Akkermansia muciniphila eno (Enolase)

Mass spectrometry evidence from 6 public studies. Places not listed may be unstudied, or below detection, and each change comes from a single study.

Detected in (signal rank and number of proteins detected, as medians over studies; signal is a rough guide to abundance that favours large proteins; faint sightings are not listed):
• cultured cells [rank 160 of 1400 (4 studies, 20 to 340)]
• feces (Mus musculus with Bacteroides caecimuris with Akkermansia muciniphila) [rank 1500 of 3900 (1 study)]

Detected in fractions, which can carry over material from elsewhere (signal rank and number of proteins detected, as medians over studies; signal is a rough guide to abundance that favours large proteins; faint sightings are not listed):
• cultured cells, EV-free supernatant [rank 17 of 1000 (1 study)]

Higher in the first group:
• feces of gnotobiotic mice colonized with Bacteroides caecimuris | added Akkermansia muciniphila vs Bacteroides caecimuris alone, in control mice | quantified only in wild type, +Akkermansia (n=6)
• feces of gnotobiotic mice colonized with Bacteroides caecimuris | added Akkermansia muciniphila vs Bacteroides caecimuris alone, in Hsp60-deleted mice | quantified only in Hsp60 deletion, +Akkermansia (n=6)

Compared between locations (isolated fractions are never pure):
• secreted fractions of Akkermansia muciniphila culture medium | extracellular vesicles vs EV-free supernatant | 29-fold lower (n=3)